**Bordetella pertussis Large ribosomal subunit protein uL1 (rplA)**

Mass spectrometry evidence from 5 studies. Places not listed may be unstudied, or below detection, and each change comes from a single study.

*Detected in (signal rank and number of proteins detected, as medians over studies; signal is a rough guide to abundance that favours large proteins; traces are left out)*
- cultured cells — #110 of 1500 (4 studies, 51 to 190)

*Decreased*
- JN1 rplN 5'-UTR mutant vs wild type [TCA-precipitated culture supernatant of Bordetella pertussis Tohama I grown in Stainer-Scholte medium]: 1.7x (n=3)
- 18 h 45 min vs 12 h of batch culture [Bordetella pertussis Tohama I cells from batch bioreactor cultures in chemically defined Stainer-Scholte-derived medium]: 1.6x (n=3)